## Protein abundance in a panel of human non-small cell lung cancer cell lines (rows 1–293 of 7929)

Whole-cell lysates from a large panel of human non-small cell lung cancer (NSCLC) cell lines, mostly lung adenocarcinoma, were profiled by quantitative proteomics. All lines were grown in RPMI medium with fetal bovine serum. The lines differ widely in migration speed, from fast to slow. Here the lines are pooled to show what NSCLC cells contain overall.

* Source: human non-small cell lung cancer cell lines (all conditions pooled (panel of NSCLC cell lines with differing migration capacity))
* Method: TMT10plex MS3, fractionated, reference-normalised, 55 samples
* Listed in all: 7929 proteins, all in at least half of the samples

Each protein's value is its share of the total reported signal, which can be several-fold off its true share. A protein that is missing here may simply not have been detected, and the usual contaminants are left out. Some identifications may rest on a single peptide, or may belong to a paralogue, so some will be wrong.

Actin, cytoplasmic 2 (ACTG1) [P63261]: 20000 ppm; Glyceraldehyde-3-phosphate dehydrogenase (GAPDH) [P04406]: 12000 ppm; Neuroblast differentiation-associated protein AHNAK (AHNAK) [Q09666]: 11000 ppm; Alpha-enolase (ENO1) [P06733]: 8400 ppm; Plectin (PLEC) [Q15149]: 7700 ppm; Pyruvate kinase PKM (PKM) [P14618]: 7100 ppm; Keratin, type II cytoskeletal 8 (KRT8) [P05787]: 7100 ppm; Heat shock cognate 71 kDa protein (HSPA8) [P11142]: 6900 ppm; Putative annexin A2-like protein (ANXA2P2) [A6NMY6]: 6800 ppm; Phosphoglycerate kinase 1 (PGK1) [P00558]: 6300 ppm; Vimentin (VIM) [P08670]: 6100 ppm; Myosin-9 (MYH9) [P35579]: 6100 ppm.
Histone H2B type 1-B (H2BC3) [P33778]: 5800 ppm; Peroxiredoxin-1 (PRDX1) [Q06830]: 5600 ppm; Tubulin beta-2B chain (TUBB2B) [Q9BVA1]: 5600 ppm; Tubulin alpha-3E chain (TUBA3E) [Q6PEY2]: 5600 ppm; Fructose-bisphosphate aldolase A (ALDOA) [P04075]: 5600 ppm; 60 kDa heat shock protein, mitochondrial (HSPD1) [P10809]: 5500 ppm; Elongation factor 2 (EEF2) [P13639]: 5400 ppm; Keratin, type I cytoskeletal 18 (KRT18) [P05783]: 5000 ppm; Endoplasmin (HSP90B1) [P14625]: 5000 ppm; Keratin, type II cytoskeletal 7 (KRT7) [P08729]: 4900 ppm; Prelamin-A/C (LMNA) [P02545]: 4600 ppm; Malate dehydrogenase, mitochondrial (MDH2) [P40926]: 4400 ppm.
Filamin-A (FLNA) [P21333]: 4400 ppm; Putative elongation factor 1-alpha-like 3 (EEF1A1P5) [Q5VTE0]: 4400 ppm; Heat shock protein HSP 90-beta (HSP90AB1) [P08238]: 4300 ppm; Profilin-1 (PFN1) [P07737]: 4300 ppm; Transketolase (TKT) [P29401]: 4200 ppm; Filamin-B (FLNB) [O75369]: 4100 ppm; Triosephosphate isomerase (TPI1) [P60174]: 3900 ppm; ATP synthase F(1) complex subunit beta, mitochondrial (ATP5F1B) [P06576]: 3800 ppm; L-lactate dehydrogenase B chain (LDHB) [P07195]: 3400 ppm; Cofilin-1 (CFL1) [P23528]: 3400 ppm; Stress-70 protein, mitochondrial (HSPA9) [P38646]: 3400 ppm; Heterogeneous nuclear ribonucleoprotein M (HNRNPM) [P52272]: 3400 ppm.
Endoplasmic reticulum chaperone BiP (HSPA5) [P11021]: 3300 ppm; Heat shock protein HSP 90-alpha (HSP90AA1) [P07900]: 3300 ppm; Peptidyl-prolyl cis-trans isomerase A (PPIA) [P62937]: 3000 ppm; Fatty acid synthase (FASN) [P49327]: 2900 ppm; Transgelin-2 (TAGLN2) [P37802]: 2900 ppm; Heat shock 70 kDa protein 1B (HSPA1B) [P0DMV9]: 2800 ppm; Protein disulfide-isomerase A4 (PDIA4) [P13667]: 2700 ppm; Keratin, type I cytoskeletal 19 (KRT19) [P08727]: 2700 ppm; T-complex protein 1 subunit epsilon (CCT5) [P48643]: 2600 ppm; Alpha-actinin-4 (ACTN4) [O43707]: 2600 ppm; ATP synthase F(1) complex subunit alpha, mitochondrial (ATP5F1A) [P25705]: 2500 ppm; Protein disulfide-isomerase A3 (PDIA3) [P30101]: 2500 ppm.
Heterogeneous nuclear ribonucleoproteins A2/B1 (HNRNPA2B1) [P22626]: 2500 ppm; Talin-1 (TLN1) [Q9Y490]: 2500 ppm; Heterogeneous nuclear ribonucleoproteins C1/C2 (HNRNPC) [P07910]: 2500 ppm; Nucleolin (NCL) [P19338]: 2400 ppm; Peptidyl-prolyl cis-trans isomerase B (PPIB) [P23284]: 2400 ppm; Nucleophosmin (NPM1) [P06748]: 2400 ppm; Heterogeneous nuclear ribonucleoprotein U (HNRNPU) [Q00839]: 2300 ppm; Heterogeneous nuclear ribonucleoprotein R (HNRNPR) [O43390]: 2300 ppm; Cytoplasmic dynein 1 heavy chain 1 (DYNC1H1) [Q14204]: 2300 ppm; Protein disulfide-isomerase (P4HB) [P07237]: 2200 ppm; Annexin A1 (ANXA1) [P04083]: 2200 ppm; Transaldolase (TALDO1) [P37837]: 2200 ppm.
14-3-3 protein gamma (YWHAG) [P61981]: 2100 ppm; T-complex protein 1 subunit alpha (TCP1) [P17987]: 2100 ppm; Vinculin (VCL) [P18206]: 2000 ppm; Ubiquitin carboxyl-terminal hydrolase isozyme L1 (UCHL1) [P09936]: 2000 ppm; 10 kDa heat shock protein, mitochondrial (HSPE1) [P61604]: 2000 ppm; Nucleoside diphosphate kinase A (NME1) [P15531]: 2000 ppm; Heterogeneous nuclear ribonucleoprotein D0 (HNRNPD) [Q14103]: 2000 ppm; Glucose-6-phosphate isomerase (GPI) [P06744]: 1900 ppm; Stress-induced-phosphoprotein 1 (STIP1) [P31948]: 1900 ppm; Moesin (MSN) [P26038]: 1900 ppm; Annexin A5 (ANXA5) [P08758]: 1900 ppm; Eukaryotic initiation factor 4A-I (EIF4A1) [P60842]: 1900 ppm.
T-complex protein 1 subunit delta (CCT4) [P50991]: 1900 ppm; T-complex protein 1 subunit eta (CCT7) [Q99832]: 1800 ppm; ATP-citrate synthase (ACLY) [P53396]: 1800 ppm; T-complex protein 1 subunit theta (CCT8) [P50990]: 1800 ppm; T-complex protein 1 subunit beta (CCT2) [P78371]: 1800 ppm; Clathrin heavy chain 1 (CLTC) [Q00610]: 1800 ppm; Adenosylhomocysteinase (AHCY) [P23526]: 1800 ppm; C-1-tetrahydrofolate synthase, cytoplasmic (MTHFD1) [P11586]: 1800 ppm; Ras GTPase-activating-like protein IQGAP1 (IQGAP1) [P46940]: 1800 ppm; Elongation factor 1-gamma (EEF1G) [P26641]: 1700 ppm; Protein S100-A11 (S100A11) [P31949]: 1700 ppm; Heat shock protein beta-1 (HSPB1) [P04792]: 1700 ppm.
Spectrin beta chain, non-erythrocytic 1 (SPTBN1) [Q01082]: 1700 ppm; Small ribosomal subunit protein uS3 (RPS3) [P23396]: 1700 ppm; Prosaposin (PSAP) [P07602]: 1700 ppm; T-complex protein 1 subunit gamma (CCT3) [P49368]: 1700 ppm; ATP-dependent 6-phosphofructokinase, platelet type (PFKP) [Q01813]: 1700 ppm; Threonine--tRNA ligase 1, cytoplasmic (TARS1) [P26639]: 1600 ppm; Small ribosomal subunit protein uS5 (RPS2) [P15880]: 1600 ppm; X-ray repair cross-complementing protein 5 (XRCC5) [P13010]: 1600 ppm; Calreticulin (CALR) [P27797]: 1600 ppm; Prohibitin-2 (PHB2) [Q99623]: 1600 ppm; T-complex protein 1 subunit zeta (CCT6A) [P40227]: 1600 ppm; Adenylyl cyclase-associated protein 1 (CAP1) [Q01518]: 1500 ppm.
Tubulin beta-4B chain (TUBB4B) [P68371]: 1500 ppm; Heat shock 70 kDa protein 4 (HSPA4) [P34932]: 1500 ppm; X-ray repair cross-complementing protein 6 (XRCC6) [P12956]: 1500 ppm; 14-3-3 protein zeta/delta (YWHAZ) [P63104]: 1500 ppm; Rab GDP dissociation inhibitor beta (GDI2) [P50395]: 1500 ppm; Lactoylglutathione lyase (GLO1) [Q04760]: 1500 ppm; Heterogeneous nuclear ribonucleoprotein L (HNRNPL) [P14866]: 1500 ppm; Glutathione S-transferase P (GSTP1) [P09211]: 1500 ppm; Ezrin (EZR) [P15311]: 1500 ppm; L-lactate dehydrogenase A chain (LDHA) [P00338]: 1500 ppm; Glucose-6-phosphate 1-dehydrogenase (G6PD) [P11413]: 1400 ppm; Vigilin (HDLBP) [Q00341]: 1400 ppm.
Bifunctional purine biosynthesis protein ATIC (ATIC) [P31939]: 1400 ppm; Histone H4 (H4C1) [P62805]: 1400 ppm; DNA-dependent protein kinase catalytic subunit (PRKDC) [P78527]: 1400 ppm; Calponin-2 (CNN2) [Q99439]: 1400 ppm; Poly(rC)-binding protein 1 (PCBP1) [Q15365]: 1400 ppm; Leucine-rich PPR motif-containing protein, mitochondrial (LRPPRC) [P42704]: 1400 ppm; Nicotinamide phosphoribosyltransferase (NAMPT) [P43490]: 1300 ppm; Spectrin alpha chain, non-erythrocytic 1 (SPTAN1) [Q13813]: 1300 ppm; Histone H3.1 (H3C1) [P68431]: 1300 ppm; RuvB-like 2 (RUVBL2) [Q9Y230]: 1300 ppm; 14-3-3 protein epsilon (YWHAE) [P62258]: 1300 ppm; Thioredoxin reductase 1, cytoplasmic (TXNRD1) [Q16881]: 1300 ppm.
Importin subunit beta-1 (KPNB1) [Q14974]: 1300 ppm; WD repeat-containing protein 1 (WDR1) [O75083]: 1300 ppm; Small ribosomal subunit protein eS1 (RPS3A) [P61247]: 1300 ppm; Protein S100-A6 (S100A6) [P06703]: 1300 ppm; Isocitrate dehydrogenase [NADP] cytoplasmic (IDH1) [O75874]: 1300 ppm; Non-POU domain-containing octamer-binding protein (NONO) [Q15233]: 1300 ppm; Proliferating cell nuclear antigen (PCNA) [P12004]: 1300 ppm; Cathepsin D (CTSD) [P07339]: 1300 ppm; Transcription intermediary factor 1-beta (TRIM28) [Q13263]: 1300 ppm; Staphylococcal nuclease domain-containing protein 1 (SND1) [Q7KZF4]: 1200 ppm; Proliferation-associated protein 2G4 (PA2G4) [Q9UQ80]: 1200 ppm; Bifunctional phosphoribosylaminoimidazole carboxylase/phosphoribosylaminoimidazole succinocarboxamide synthetase (PAICS) [P22234]: 1200 ppm.
Src substrate cortactin (CTTN) [Q14247]: 1200 ppm; Ubiquitin-like modifier-activating enzyme 1 (UBA1) [P22314]: 1200 ppm; Lamin-B1 (LMNB1) [P20700]: 1200 ppm; Plastin-3 (PLS3) [P13797]: 1100 ppm; Serine/threonine-protein phosphatase 2A 65 kDa regulatory subunit A alpha isoform (PPP2R1A) [P30153]: 1100 ppm; Transitional endoplasmic reticulum ATPase (VCP) [P55072]: 1100 ppm; Puromycin-sensitive aminopeptidase (NPEPPS) [P55786]: 1100 ppm; Bifunctional glutamate/proline--tRNA ligase (EPRS1) [P07814]: 1100 ppm; Elongation factor Tu, mitochondrial (TUFM) [P49411]: 1100 ppm; ADP-ribosylation factor 1 (ARF1) [P84077]: 1100 ppm; Prohibitin 1 (PHB1) [P35232]: 1100 ppm; RNA-binding motif protein, X chromosome (RBMX) [P38159]: 1100 ppm.
Major vault protein (MVP) [Q14764]: 1100 ppm; Peptidyl-prolyl cis-trans isomerase FKBP4 (FKBP4) [Q02790]: 1100 ppm; Peroxiredoxin-5, mitochondrial (PRDX5) [P30044]: 1100 ppm; Probable ATP-dependent RNA helicase DDX5 (DDX5) [P17844]: 1100 ppm; Glycine--tRNA ligase (GARS1) [P41250]: 1100 ppm; 6-phosphogluconate dehydrogenase, decarboxylating (PGD) [P52209]: 1100 ppm; Alanine--tRNA ligase, cytoplasmic (AARS1) [P49588]: 1100 ppm; LIM and SH3 domain protein 1 (LASP1) [Q14847]: 1100 ppm; Far upstream element-binding protein 2 (KHSRP) [Q92945]: 1100 ppm; Septin-9 (SEPTIN9) [Q9UHD8]: 1100 ppm; Large ribosomal subunit protein uL4 (RPL4) [P36578]: 1100 ppm; Large ribosomal subunit protein uL1 (RPL10A) [P62906]: 1100 ppm.
Serpin H1 (SERPINH1) [P50454]: 1000 ppm; Non-selective voltage-gated ion channel VDAC1 (VDAC1) [P21796]: 1000 ppm; AP-2 complex subunit beta (AP2B1) [P63010]: 1000 ppm; Protein-glutamine gamma-glutamyltransferase 2 (TGM2) [P21980]: 1000 ppm; Microtubule-associated protein 4 (MAP4) [P27816]: 1000 ppm; Peroxiredoxin-2 (PRDX2) [P32119]: 1000 ppm; Elongation factor 1-delta (EEF1D) [P29692]: 1000 ppm; Desmoplakin (DSP) [P15924]: 1000 ppm; Eukaryotic translation initiation factor 3 subunit A (EIF3A) [Q14152]: 1000 ppm; Small ribosomal subunit protein uS17 (RPS11) [P62280]: 1000 ppm; Galectin-1 (LGALS1) [P09382]: 1000 ppm; Small ribosomal subunit protein RACK1 (RACK1) [P63244]: 1000 ppm.
Splicing factor, proline- and glutamine-rich (SFPQ) [P23246]: 1000 ppm; Polyadenylate-binding protein 1 (PABPC1) [P11940]: 1000 ppm; Serine/arginine-rich splicing factor 1 (SRSF1) [Q07955]: 990 ppm; Parkinson disease protein 7 (PARK7) [Q99497]: 990 ppm; Eukaryotic translation initiation factor 5A-2 (EIF5A2) [Q9GZV4]: 980 ppm; UDP-glucose 6-dehydrogenase (UGDH) [O60701]: 980 ppm; Aldo-keto reductase family 1 member C3 (AKR1C3) [P42330]: 980 ppm; Sterol carrier protein 2 (SCP2) [P22307]: 970 ppm; Peroxiredoxin-6 (PRDX6) [P30041]: 970 ppm; Small ribosomal subunit protein eS12 (RPS12) [P25398]: 970 ppm; Histone H2A type 1-B/E (H2AC4) [P04908]: 960 ppm; Serine hydroxymethyltransferase, mitochondrial (SHMT2) [P34897]: 960 ppm.
Proteasome subunit alpha type-6 (PSMA6) [P60900]: 960 ppm; Far upstream element-binding protein 1 (FUBP1) [Q96AE4]: 950 ppm; Splicing factor 3B subunit 3 (SF3B3) [Q15393]: 950 ppm; Aspartate--tRNA ligase, cytoplasmic (DARS1) [P14868]: 950 ppm; Myosin light polypeptide 6 (MYL6) [P60660]: 950 ppm; Very long-chain specific acyl-CoA dehydrogenase, mitochondrial (ACADVL) [P49748]: 930 ppm; Programmed cell death 6-interacting protein (PDCD6IP) [Q8WUM4]: 930 ppm; Small ribosomal subunit protein uS10 (RPS20) [P60866]: 920 ppm; Putative protein FAM10A5 (ST13P5) [Q8NFI4]: 920 ppm; Trifunctional enzyme subunit alpha, mitochondrial (HADHA) [P40939]: 920 ppm; Small ribosomal subunit protein uS2 (RPSA) [P08865]: 910 ppm; Electron transfer flavoprotein subunit beta (ETFB) [P38117]: 910 ppm.
Annexin A6 (ANXA6) [P08133]: 910 ppm; ADP/ATP translocase 2 (SLC25A5) [P05141]: 910 ppm; Chloride intracellular channel protein 1 (CLIC1) [O00299]: 910 ppm; Large ribosomal subunit protein uL6 (RPL9) [P32969]: 900 ppm; Phosphoserine aminotransferase (PSAT1) [Q9Y617]: 890 ppm; Electron transfer flavoprotein subunit alpha, mitochondrial (ETFA) [P13804]: 890 ppm; Glucosidase 2 subunit beta (PRKCSH) [P14314]: 890 ppm; Thioredoxin domain-containing protein 17 (TXNDC17) [Q9BRA2]: 890 ppm; DNA damage-binding protein 1 (DDB1) [Q16531]: 890 ppm; Large ribosomal subunit protein P2 (RPLP2) [P05387]: 880 ppm; Serine/threonine-protein kinase PAK 2 (PAK2) [Q13177]: 870 ppm; RuvB-like 1 (RUVBL1) [Q9Y265]: 870 ppm.
Nucleoprotein TPR (TPR) [P12270]: 860 ppm; Nuclear mitotic apparatus protein 1 (NUMA1) [Q14980]: 860 ppm; ATP synthase peripheral stalk subunit OSCP, mitochondrial (ATP5PO) [P48047]: 860 ppm; Interleukin enhancer-binding factor 3 (ILF3) [Q12906]: 860 ppm; Eukaryotic translation initiation factor 4 gamma 1 (EIF4G1) [Q04637]: 850 ppm; Coatomer subunit alpha (COPA) [P53621]: 850 ppm; 2,4-dienoyl-CoA reductase [(3E)-enoyl-CoA-producing], mitochondrial (DECR1) [Q16698]: 840 ppm; ATP-dependent RNA helicase A (DHX9) [Q08211]: 840 ppm; RNA-binding protein FUS (FUS) [P35637]: 830 ppm; Proteasome subunit alpha type-3 (PSMA3) [P25788]: 830 ppm; Putative ribosomal protein uL10-like (RPLP0P6) [Q8NHW5]: 830 ppm; Acidic leucine-rich nuclear phosphoprotein 32 family member B (ANP32B) [Q92688]: 830 ppm.
Hexokinase-1 (HK1) [P19367]: 820 ppm; Trifunctional enzyme subunit beta, mitochondrial (HADHB) [P55084]: 820 ppm; GTP-binding nuclear protein Ran (RAN) [P62826]: 820 ppm; Alpha-aminoadipic semialdehyde dehydrogenase (ALDH7A1) [P49419]: 810 ppm; Probable ATP-dependent RNA helicase DDX17 (DDX17) [Q92841]: 810 ppm; RNA-binding protein Raly (RALY) [Q9UKM9]: 810 ppm; F-actin-capping protein subunit beta (CAPZB) [P47756]: 800 ppm; Proteasome activator complex subunit 1 (PSME1) [Q06323]: 800 ppm; Heterogeneous nuclear ribonucleoprotein K (HNRNPK) [P61978]: 800 ppm; Actin-related protein 2/3 complex subunit 2 (ARPC2) [O15144]: 800 ppm; Inorganic pyrophosphatase (PPA1) [Q15181]: 800 ppm; Hypoxia up-regulated protein 1 (HYOU1) [Q9Y4L1]: 800 ppm.
Aldo-keto reductase family 1 member B1 (AKR1B1) [P15121]: 790 ppm; Heat shock protein 105 kDa (HSPH1) [Q92598]: 790 ppm; Small ribosomal subunit protein eS19 (RPS19) [P39019]: 790 ppm; ATP-dependent RNA helicase DDX3X (DDX3X) [O00571]: 790 ppm; Citrate synthase, mitochondrial (CS) [O75390]: 790 ppm; Macrophage migration inhibitory factor (MIF) [P14174]: 780 ppm; Microtubule-associated protein 1B (MAP1B) [P46821]: 780 ppm; Protein disulfide-isomerase A6 (PDIA6) [Q15084]: 770 ppm; Septin-2 (SEPTIN2) [Q15019]: 770 ppm; Eukaryotic translation initiation factor 2 subunit 1 (EIF2S1) [P05198]: 770 ppm; Tyrosine--tRNA ligase, cytoplasmic (YARS1) [P54577]: 770 ppm; Non-selective voltage-gated ion channel VDAC2 (VDAC2) [P45880]: 770 ppm.
Dihydrolipoyl dehydrogenase, mitochondrial (DLD) [P09622]: 760 ppm; Insulin-like growth factor 2 mRNA-binding protein 3 (IGF2BP3) [O00425]: 760 ppm; 26S proteasome regulatory subunit 6B (PSMC4) [P43686]: 760 ppm; 26S proteasome regulatory subunit 6A (PSMC3) [P17980]: 760 ppm; ATP-dependent RNA helicase DDX1 (DDX1) [Q92499]: 750 ppm; Cytochrome b-c1 complex subunit 1, mitochondrial (UQCRC1) [P31930]: 750 ppm; Poly [ADP-ribose] polymerase 1 (PARP1) [P09874]: 750 ppm; Heterogeneous nuclear ribonucleoprotein D-like (HNRNPDL) [O14979]: 750 ppm; Leukotriene A-4 hydrolase (LTA4H) [P09960]: 750 ppm; Aldo-keto reductase family 1 member B10 (AKR1B10) [O60218]: 740 ppm; Structural maintenance of chromosomes protein 1A (SMC1A) [Q14683]: 740 ppm; Valine--tRNA ligase (VARS1) [P26640]: 740 ppm.
Arginine--tRNA ligase, cytoplasmic (RARS1) [P54136]: 740 ppm; Protein AHNAK2 (AHNAK2) [Q8IVF2]: 730 ppm; UTP--glucose-1-phosphate uridylyltransferase (UGP2) [Q16851]: 730 ppm; Large ribosomal subunit protein uL14 (RPL23) [P62829]: 730 ppm; Eukaryotic peptide chain release factor GTP-binding subunit ERF3A (GSPT1) [P15170]: 730 ppm; Delta(3,5)-Delta(2,4)-dienoyl-CoA isomerase, mitochondrial (ECH1) [Q13011]: 730 ppm; 26S proteasome non-ATPase regulatory subunit 1 (PSMD1) [Q99460]: 720 ppm; Tubulin alpha-1B chain (TUBA1B) [P68363]: 710 ppm; Probable ATP-dependent RNA helicase DDX46 (DDX46) [Q7L014]: 710 ppm; Cullin-associated NEDD8-dissociated protein 1 (CAND1) [Q86VP6]: 710 ppm; NAD(P)H dehydrogenase [quinone] 1 (NQO1) [P15559]: 700 ppm; Coatomer subunit delta (ARCN1) [P48444]: 700 ppm.
Phosphatidylethanolamine-binding protein 1 (PEBP1) [P30086]: 690 ppm; Exportin-1 (XPO1) [O14980]: 690 ppm; Exportin-2 (CSE1L) [P55060]: 690 ppm; Enoyl-CoA hydratase, mitochondrial (ECHS1) [P30084]: 690 ppm; Cytosol aminopeptidase (LAP3) [P28838]: 690 ppm; Fatty acid-binding protein 5 (FABP5) [Q01469]: 690 ppm; Spliceosome RNA helicase DDX39B (DDX39B) [Q13838]: 680 ppm; Thioredoxin (TXN) [P10599]: 680 ppm; Ribosome-binding protein 1 (RRBP1) [Q9P2E9]: 680 ppm; Thioredoxin-dependent peroxide reductase, mitochondrial (PRDX3) [P30048]: 680 ppm; DNA replication licensing factor MCM3 (MCM3) [P25205]: 680 ppm; Obg-like ATPase 1 (OLA1) [Q9NTK5]: 680 ppm.
Alcohol dehydrogenase class-3 (ADH5) [P11766]: 670 ppm; Stalled ribosome sensor GCN1 (GCN1) [Q92616]: 670 ppm; Isoleucine--tRNA ligase, cytoplasmic (IARS1) [P41252]: 670 ppm; Heterogeneous nuclear ribonucleoprotein H (HNRNPH1) [P31943]: 670 ppm; Pyruvate dehydrogenase E1 component subunit beta, mitochondrial (PDHB) [P11177]: 670 ppm; Reticulocalbin-1 (RCN1) [Q15293]: 670 ppm; Ubiquitin carboxyl-terminal hydrolase 5 (USP5) [P45974]: 670 ppm; Eukaryotic translation initiation factor 3 subunit B (EIF3B) [P55884]: 670 ppm; Coatomer subunit beta' (COPB2) [P35606]: 670 ppm; Inosine-5'-monophosphate dehydrogenase 2 (IMPDH2) [P12268]: 660 ppm; Glutamate dehydrogenase 2, mitochondrial (GLUD2) [P49448]: 660 ppm; E3 SUMO-protein ligase RanBP2 (RANBP2) [P49792]: 660 ppm.
AP-2 complex subunit alpha-1 (AP2A1) [O95782]: 660 ppm; Coronin-1C (CORO1C) [Q9ULV4]: 650 ppm; Kinesin-1 heavy chain (KIF5B) [P33176]: 650 ppm; Cold shock domain-containing protein E1 (CSDE1) [O75534]: 650 ppm; Tubulin-specific chaperone A (TBCA) [O75347]: 650 ppm.

Cytoplasmic actin, glycolytic enzymes such as GAPDH, enolase, pyruvate kinase and PGK1, and the large cytoskeletal linkers AHNAK and plectin lead the list. The simple-epithelium keratins 8, 18, 7 and 19 rank high alongside vimentin, which fits a panel that mixes epithelial and more mesenchymal lines. Because the values are pooled across many lines, a protein that is abundant in only a subset can still rank high.